# Heme versus ferric citrate as the sole iron source: proteome of wild-type Mycobacterium tuberculosis

Wild-type Mycobacterium tuberculosis was iron-starved and then grown in minimal medium containing either heme or ferric citrate as the only iron source. Most iron in the human host is bound in heme, so the bacterium needs dedicated routes to acquire it, and whole-cell proteomes were compared between the two iron sources.

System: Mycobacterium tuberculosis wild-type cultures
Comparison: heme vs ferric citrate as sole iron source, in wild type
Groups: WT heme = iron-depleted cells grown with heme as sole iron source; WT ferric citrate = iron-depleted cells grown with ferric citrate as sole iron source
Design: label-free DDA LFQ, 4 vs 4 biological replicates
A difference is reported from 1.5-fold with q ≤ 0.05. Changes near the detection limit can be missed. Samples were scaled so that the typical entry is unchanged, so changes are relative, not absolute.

Of 1859 proteins compared, none was higher and 9 lower in “WT heme” than in “WT ferric citrate”.

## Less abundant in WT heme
gene	description	fold change
ahpC	Alkyl hydroperoxide reductase C	8.4-fold
chp2	Diacyltrehalose acyltransferase Chp2	5.6-fold
Rv2915c	Uncharacterized protein Rv2915c	4.2-fold
carD	RNA polymerase-binding transcription factor CarD	4.1-fold
infA	Translation initiation factor IF-1	3.3-fold

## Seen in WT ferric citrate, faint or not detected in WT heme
gene	description	replicates detected
tatA	Sec-independent protein translocase protein TatA	4/4
Rv3529c	Sulfotransferase	4/4
Rv1778c	Uncharacterized protein	4/4
lprE	Putative lipoprotein LprE	4/4

Few proteins pass the test, and all of these are lower in heme-grown cells, led by the alkyl hydroperoxide reductase AhpC, part of the defence against oxidative stress. The Tat translocase subunit TatA and the lipoprotein LprE were detected with ferric citrate but not in heme-grown cells.